# CKLF like MARVEL transmembrane domain containing 6 (CMTM6) in Chlorocebus sabaeus

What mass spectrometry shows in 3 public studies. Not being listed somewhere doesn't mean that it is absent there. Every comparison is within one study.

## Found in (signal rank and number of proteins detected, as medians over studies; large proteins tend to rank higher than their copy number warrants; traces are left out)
* COS-7 cells	no. 810 of 7900 (1 study)
* Vero E6 cells	no. 1800 of 4000 (1 study)
* Vero E6 cells (Chlorocebus sabaeus with Severe acute respiratory syndrome coronavirus 2)	no. 2600 of 4300 (2 studies, 2400 to 2900)